== PF3D7_0323700 U4/U6.U5 tri-snRNP-associated protein 1, putative in Plasmodium falciparum ==

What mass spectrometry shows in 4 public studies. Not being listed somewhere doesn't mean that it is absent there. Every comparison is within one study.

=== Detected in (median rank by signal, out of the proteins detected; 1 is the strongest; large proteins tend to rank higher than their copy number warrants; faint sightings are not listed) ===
- cultured cells: rank 1100 of 3800 (2 studies, 1100 to 1200)
- gametocytes: rank 1400 of 4300 (1 study)
- asexual blood stage (Plasmodium falciparum with Homo sapiens): rank 2100 of 5900 (1 study)
- cultured cells (Plasmodium falciparum with Homo sapiens): rank 1400 of 2500 (1 study)